**Salmo salar RS14 (40S ribosomal protein S14) [B5DGX1]**

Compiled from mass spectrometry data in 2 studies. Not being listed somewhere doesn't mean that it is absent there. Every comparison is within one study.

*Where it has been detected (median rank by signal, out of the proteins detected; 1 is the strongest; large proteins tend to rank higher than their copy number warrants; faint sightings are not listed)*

• pituitary gland  no. 240 of 9400 (1 study)
• telencephalon  no. 560 of 9700 (1 study)
• skin mucus  no. 190 of 860 (1 study)
• medulla oblongata  no. 960 of 9100 (1 study)
• optic tectum  no. 970 of 9400 (1 study)
• cerebellum  no. 1600 of 9300 (1 study)